**Tandem affinity purification of C-terminally truncated INTS13 from glucose-starved human HEK293 Flp-In cells**

INTS13 forms a module of the Integrator transcription-regulating complex with INTS10 and INTS14. In this experiment, cells expressing tagged INTS13 lacking its C-terminal region, and control cells expressing tagged GFP, were both deprived of glucose before lysis. The tagged proteins were then purified in two steps using StrepII and calmodulin-binding peptide tags.

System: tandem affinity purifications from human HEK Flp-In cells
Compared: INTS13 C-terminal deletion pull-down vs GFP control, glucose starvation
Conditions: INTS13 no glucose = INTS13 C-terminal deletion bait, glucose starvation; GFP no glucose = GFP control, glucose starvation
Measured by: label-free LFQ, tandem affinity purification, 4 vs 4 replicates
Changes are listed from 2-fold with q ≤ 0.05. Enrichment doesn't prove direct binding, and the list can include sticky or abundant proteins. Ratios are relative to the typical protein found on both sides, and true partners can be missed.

Of 1268 proteins compared, 19 were enriched.

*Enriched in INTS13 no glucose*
INTS10 (Integrator complex subunit 10): 6000-fold, 4/4 agree; ZNF608 (Zinc finger protein 608): 1100-fold, 4/4 agree; ZNF609 (Zinc finger protein 609): 1100-fold, 3/3 agree; INTS13 (Integrator complex subunit 13): 920-fold, 4/4 agree; ZNF687 (Zinc finger protein 687): 690-fold, 4/4 agree; ZNF655 (Zinc finger protein 655): 430-fold, 4/4 agree; ZMYND8 (MYND-type zinc finger-containing chromatin reader ZMYND8): 300-fold, 4/4 agree; ZNF592 (Zinc finger protein 592): 150-fold, 4/4 agree; INTS15 (Integrator complex subunit 15): 130-fold, 4/4 agree; TSPYL2 (Testis-specific Y-encoded-like protein 2): 120-fold, 3/3 agree; ICE2 (Little elongation complex subunit 2): 52-fold, 4/4 agree.
CSNK2A2 (Casein kinase II subunit alpha'): 30-fold, 4/4 agree; CSNK2A1/CSNK2A3 (Casein kinase II subunit alpha): 21-fold, 4/4 agree; WDR5 (WD repeat-containing protein 5): 18-fold, 4/4 agree; DYNLL1 (Dynein light chain 1, cytoplasmic): 16-fold, 4/4 agree; CSNK2B (Casein kinase II subunit beta): 12-fold, 4/4 agree; HDAC2 (Histone deacetylase 2): 7.4-fold, 4/4 agree; HSPA1A/HSPA1B (Heat shock 70 kDa protein 1A): 4.2-fold, 4/4 agree; HSPA9 (Stress-70 protein, mitochondrial): 3.6-fold, 4/4 agree.

INTS10 was the most strongly enriched protein. Zinc-finger proteins (ZNF608, ZNF609, ZNF687, ZNF655, ZNF592) and ZMYND8 were highly enriched, and all three casein kinase 2 subunits (CSNK2A1, CSNK2A2, CSNK2B) were also recovered.